# FAM151B protein (FAM151B) in Bos taurus

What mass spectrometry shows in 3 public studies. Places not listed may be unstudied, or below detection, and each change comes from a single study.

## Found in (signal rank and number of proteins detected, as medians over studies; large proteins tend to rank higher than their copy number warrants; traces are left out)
submandibular gland	no. 1400 of 3100 (1 study)
kidney	no. 2400 of 5200 (1 study)
testis	no. 2800 of 4400 (1 study)